PP_1666 – DUF2066 domain-containing protein in Pseudomonas putida [Q88MA8]

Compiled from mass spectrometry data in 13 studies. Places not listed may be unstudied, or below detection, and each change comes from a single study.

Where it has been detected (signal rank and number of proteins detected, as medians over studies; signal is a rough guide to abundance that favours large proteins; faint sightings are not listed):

- cultured cells  rank 1000 of 2000 (13 studies, middle half 940 to 1200)

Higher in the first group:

- Pseudomonas putida KT2440 wild-type strain cultures; acetate vs glucose as carbon source: 2.1-fold (n=3)
- Pseudomonas putida KT2440 CRISPRi strains engineered for isoprenol production; CRISPRi PP_0368+PP_0812+PP_0814 vs control strain: 1.7-fold (n=3)
- Pseudomonas putida KT2440 CRISPRi strains engineered for isoprenol production; CRISPRi PP_0368+PP_0812+PP_0815+PP_2136 vs control strain: 1.6-fold (n=3)
- Pseudomonas putida KT2440 CRISPRi strains engineered for isoprenol production; CRISPRi PP_0812+PP_0813+PP_4189 vs control strain: 1.6-fold (n=3)